## Loxl1 protein-lysine 6-oxidase, Rattus norvegicus [Q5FWS5]

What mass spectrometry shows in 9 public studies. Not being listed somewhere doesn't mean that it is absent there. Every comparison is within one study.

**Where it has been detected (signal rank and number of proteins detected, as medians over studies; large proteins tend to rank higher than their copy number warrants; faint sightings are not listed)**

* bone marrow mesenchymal stromal cells — no. 840 of 7300 (1 study)
* biotube graft — no. 820 of 1600 (1 study)
* right atrium — no. 1700 of 5700 (1 study)
* left atrium — no. 1900 of 5600 (1 study)
* cardiomyocyte-neuron co-culture — no. 1700 of 2500 (1 study)
* lung — no. 3100 of 7600 (2 studies, 1500 to 4800)
* neurointermediate lobe of pituitary — no. 3600 of 7800 (1 study)
* kidney — no. 4100 of 6200 (2 studies, 3500 to 4700)

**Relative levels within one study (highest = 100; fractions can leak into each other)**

* left atrium 100, right atrium 80
* lung 100, skeletal muscle 34, kidney 26, testis 24

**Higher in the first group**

* membrane-enriched fraction of rat L6 myoblast cell line differentiated into myotubes; 7-day myotubes vs undifferentiated myoblasts: 1.4× (n=3)

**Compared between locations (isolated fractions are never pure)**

* Rattus norvegicus; lung vs kidney: 3.6× higher (n=4)
* heart tissue of rats; right atrium vs right ventricle: quantified only in right atrium (n=3)